**Proteome of untreated human LX-2 hepatic stellate cell lysates (rows 1–285 of 7143)**

LX-2 is an immortalized human hepatic stellate cell line. Hepatic stellate cells store vitamin A in the healthy liver and, once activated, become the main collagen-producing cells in liver fibrosis. These cells were grown without TGF-β1 and serve as the non-activated baseline in a study of TGF-β1-driven stellate cell activation in the context of metabolic dysfunction-associated steatohepatitis. Whole-cell lysates were digested and measured by label-free data-independent acquisition.

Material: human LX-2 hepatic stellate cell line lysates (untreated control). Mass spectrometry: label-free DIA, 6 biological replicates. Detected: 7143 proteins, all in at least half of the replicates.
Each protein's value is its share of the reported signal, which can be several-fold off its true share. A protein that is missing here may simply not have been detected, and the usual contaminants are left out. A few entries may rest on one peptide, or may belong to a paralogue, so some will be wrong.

rank	gene	accession	abundance (%)
1	ACTG1	P63261	2.9
2	TUBA1C	Q9BQE3	2.4
3	GAPDH	P04406	2.1
4	PKM	P14618	1.4
5	TUBB	P07437	1.2
6	CFL1	P23528	1.2
7	HSPA8	P11142	1
8	ANXA2	P07355	0.96
9	RPS27A	P62979	0.8
10	TMSB10	P63313	0.76
11	TUBB4B	P68371	0.73
12	ACTB	P60709	0.73
13	TPI1	P60174	0.62
14	PPIA	P62937	0.61
15	LGALS1	P09382	0.6
16	YWHAE	P62258	0.57
17	LDHB	P07195	0.57
18	PFN1	P07737	0.57
19	HSP90AB1	P08238	0.54
20	VIM	P08670	0.53
21	ENO1	P06733	0.46
22	MYL6	P60660	0.43
23	TUBA4A	P68366	0.43
24	AHNAK	Q09666	0.43
25	PTMA	P06454	0.42
26	ANXA5	P08758	0.38
27	PRDX1	Q06830	0.37
28	FLNA	P21333	0.37
29	EEF1A1/EEF1A1P5	P68104	0.36
30	YWHAZ	P63104	0.34
31	ACTN1	P12814	0.33
32	MYH9	P35579	0.32
33	MSN	P26038	0.32
34	EEF2	P13639	0.32
35	S100A6	P06703	0.3
36	DPYSL3	Q14195	0.3
37	RTN4	Q9NQC3	0.29
38	HSPA1A/HSPA1B	P0DMV8	0.28
39	H1-4	P10412	0.26
40	RAN	P62826	0.26
41	LDHA	P00338	0.24
42	CALR	P27797	0.24
43	SLC25A3	Q00325	0.23
44	YWHAB	P31946	0.23
45	TPM4	P67936	0.22
46	RPL27A	P46776	0.22
47	MYL9	P24844	0.22
48	WDR1	O75083	0.22
49	TAGLN2	P37802	0.21
50	NME2	P22392	0.21
51	CALM1/CALM2/CALM3	P0DP23	0.2
52	HSPE1	P61604	0.2
53	TUBB6	Q9BUF5	0.2
54	ARHGDIA	P52565	0.2
55	HLA-H	P01893	0.2
56	TMSB4X	P62328	0.2
57	EEF1G	P26641	0.2
58	UCHL1	P09936	0.19
59	HSP90AA1	P07900	0.18
60	FLNC	Q14315	0.18
61	ALDOA	P04075	0.18
62	PGAM1	P18669	0.18
63	TXN	P10599	0.18
64	MIF	P14174	0.18
65	VAT1	Q99536	0.16
66	RHOA	P61586	0.16
67	EIF4A1	P60842	0.16
68	RPS26	P62854	0.16
69	LMNA	P02545	0.16
70	GSTP1	P09211	0.15
71	SLC25A5	P05141	0.15
72	P4HB	P07237	0.15
73	FASN	P49327	0.15
74	EZR	P15311	0.15
75	HSPD1	P10809	0.15
76	RPL8	P62917	0.14
77	S100A11	P31949	0.14
78	PRDX6	P30041	0.14
79	RPL31	P62899	0.14
80	PDIA3	P30101	0.14
81	STOM	P27105	0.14
82	STMN1	P16949	0.14
83	RPSA	P08865	0.14
84	RPL14	P50914	0.13
85	KRT18	P05783	0.13
86	ABRACL	Q9P1F3	0.13
87	HNRNPA1	P09651	0.13
88	HSP90B1	P14625	0.13
89	FDPS	P14324	0.13
90	RAB1B	Q9H0U4	0.13
91	RPS18	P62269	0.13
92	HSPA5	P11021	0.13
93	S100A13	Q99584	0.13
94	RPS14	P62263	0.12
95	ACLY	P53396	0.12
96	NCL	P19338	0.12
97	POLD1	P28340	0.12
98	EEF1D	P29692	0.12
99	HNRNPK	P61978	0.12
100	PGK1	P00558	0.12
101	PFN2	P35080	0.12
102	RPL13	P26373	0.12
103	CLIC1	O00299	0.12
104	SFPQ	P23246	0.12
105	DSTN	P60981	0.12
106	RPL28	P46779	0.12
107	PCBP1	Q15365	0.12
108	VCL	P18206	0.12
109	PRDX5	P30044	0.12
110	CD44	P16070	0.11
111	YWHAQ	P27348	0.11
112	PEBP1	P30086	0.11
113	RPL36AL	Q969Q0	0.11
114	ANXA1	P04083	0.11
115	GANAB	Q14697	0.11
116	ACTN4	O43707	0.11
117	RPL4	P36578	0.11
118	HSPB1	P04792	0.11
119	ATP5F1A	P25705	0.11
120	ACAT2	Q9BWD1	0.11
121	PSME1	Q06323	0.11
122	MDH1	P40925	0.11
123	CAP1	Q01518	0.11
124	RPL10A	P62906	0.11
125	STIP1	P31948	0.11
126	RAC1	P63000	0.11
127	NNT	Q13423	0.11
128	EIF5A	P63241	0.11
129	TUFM	P49411	0.11
130	EEF1B2	P24534	0.11
131	NAP1L1	P55209	0.1
132	H1-2	P16403	0.1
133	SUB1	P53999	0.1
134	RPS21	P63220	0.1
135	RPS8	P62241	0.1
136	RPS2	P15880	0.1
137	TKT	P29401	0.1
138	MAP4	P27816	0.1
139	ATP5F1B	P06576	0.1
140	NPM1	P06748	0.1
141	DHCR7	Q9UBM7	0.099
142	RPS20	P60866	0.099
143	TPM3	P06753	0.099
144	PCNA	P12004	0.099
145	BASP1	P80723	0.098
146	FKBP1A	P62942	0.098
147	HSPA9	P38646	0.097
148	ANXA6	P08133	0.096
149	GNB2	P62879	0.096
150	LASP1	Q14847	0.096
151	RPL7A	P62424	0.095
152	H2AC20/H2AC18	Q16777	0.095
153	RACK1	P63244	0.095
154	RPL35	P42766	0.095
155	PTMS	P20962	0.094
156	ARF1	P84077	0.093
157	ERP29	P30040	0.093
158	RPS9	P46781	0.092
159	RPL3	P39023	0.091
160	HMGB1	P09429	0.091
161	PCBP2	Q15366	0.091
162	MDH2	P40926	0.091
163	YWHAG	P61981	0.091
164	BANF1	O75531	0.091
165	LLGL1	Q15334	0.09
166	PTGES3	Q15185	0.09
167	RPS5	P46782	0.089
168	H1-5	P16401	0.088
169	TARS1	P26639	0.087
170	RPL19	P84098	0.087
171	KPNB1	Q14974	0.087
172	DPYSL2	Q16555	0.087
173	TBCA	O75347	0.086
174	HMGCS1	Q01581	0.085
175	MT2A	P02795	0.085
176	FLNB	O75369	0.085
177	RPS12	P25398	0.085
178	RPL15	P61313	0.085
179	NUDC	Q9Y266	0.085
180	DDOST	P39656	0.085
181	XPNPEP3	Q9NQH7	0.085
182	LMNB1	P20700	0.084
183	HNRNPA2B1	P22626	0.083
184	RPL18	Q07020	0.083
185	RPS4X	P62701	0.083
186	PLS3	P13797	0.082
187	RPL27	P61353	0.082
188	G6PD	P11413	0.082
189	SOD1	P00441	0.081
190	KRT8	P05787	0.08
191	RPL36	Q9Y3U8	0.08
192	RPS27	P42677	0.079
193	RPL26L1	Q9UNX3	0.079
194	NONO	Q15233	0.079
195	H2BC12/H2BC12L/H2BC5/…	O60814	0.079
196	TUBA3C/TUBA3D/TUBA3E/…	P0DPH7	0.078
197	H4C1	P62805	0.078
198	RPS3A	P61247	0.078
199	CAPZA2	P47755	0.078
200	PARK7	Q99497	0.077
201	CD151	P48509	0.077
202	GNB1	P62873	0.077
203	RPL21	P46778	0.077
204	RPL7	P18124	0.076
205	RPS3	P23396	0.076
206	B2M	P61769	0.076
207	MYL12B	O14950	0.075
208	PLP2	Q04941	0.075
209	RAD23B	P54727	0.075
210	STMN2	Q93045	0.075
211	RPL12	P30050	0.074
212	HLA-A	P04439	0.074
213	CAPNS1	P04632	0.074
214	ZYX	Q15942	0.074
215	PRPS1	P60891	0.074
216	TMPO	P42166	0.074
217	HNRNPF	P52597	0.073
218	RPS28	P62857	0.073
219	IPO5	O00410	0.072
220	RPL22	P35268	0.072
221	CTTN	Q14247	0.072
222	RPS15A	P62244	0.071
223	SRSF6	Q13247	0.071
224	RPL6	Q02878	0.071
225	VCP	P55072	0.071
226	RPL13A	P40429	0.071
227	CLIC4	Q9Y696	0.071
228	RPLP2	P05387	0.07
229	DDX39B	Q13838	0.07
230	EIF4H	Q15056	0.069
231	CLTC	Q00610	0.069
232	RPLP1	P05386	0.069
233	PHGDH	O43175	0.069
234	SH3BGRL3	Q9H299	0.069
235	SND1	Q7KZF4	0.068
236	PRDX3	P30048	0.068
237	PPP2R1A	P30153	0.068
238	HINT1	P49773	0.068
239	RPL23A	P62750	0.067
240	RPS6	P62753	0.067
241	RPL23	P62829	0.066
242	CANX	P27824	0.066
243	RAB6A	P20340	0.066
244	ANP32B	Q92688	0.065
245	HNRNPM	P52272	0.065
246	RAB35	Q15286	0.065
247	GSN	P06396	0.065
248	CCT5	P48643	0.064
249	KHSRP	Q92945	0.064
250	ST13	P50502	0.064
251	HNRNPD	Q14103	0.064
252	PPIB	P23284	0.064
253	COA3	Q9Y2R0	0.064
254	PSMA6	P60900	0.063
255	IQGAP1	P46940	0.063
256	PDLIM1	O00151	0.063
257	MARCKS	P29966	0.063
258	RPS11	P62280	0.063
259	UBE2N	P61088	0.062
260	RPS13	P62277	0.062
261	SHMT2	P34897	0.062
262	RPL30	P62888	0.062
263	DUT	P33316	0.061
264	AHCY	P23526	0.061
265	GDI2	P50395	0.061
266	BSG	P35613	0.061
267	SSBP1	Q04837	0.06
268	VDAC1	P21796	0.06
269	IDH1	O75874	0.06
270	RAB7A	P51149	0.06
271	RAB11B	Q15907	0.06
272	RAP1B	P61224	0.06
273	SERPINH1	P50454	0.059
274	SET	Q01105	0.059
275	PSME2	Q9UL46	0.059
276	PRKAR1A	P10644	0.058
277	EIF4A2	Q14240	0.058
278	SNRPD3	P62318	0.058
279	KHDRBS1	Q07666	0.058
280	PSMA4	P25789	0.058
281	RANBP1	P43487	0.057
282	PGD	P52209	0.056
283	FSCN1	Q16658	0.056
284	TJP2	Q9UDY2	0.056
285	EIF6	P56537	0.056

The most abundant proteins are cytoskeletal and contractile components such as cytoplasmic actins, tubulins, cofilin-1, filamin A, myosin-9 and myosin regulatory light chain 9, together with glycolytic enzymes like GAPDH, pyruvate kinase and triosephosphate isomerase. Vimentin, galectin-1 and annexins A2 and A5 also rank highly, which fits a mesenchymal, myofibroblast-like cell. Cultured LX-2 cells are already partly activated, so this untreated baseline is not a quiescent stellate cell.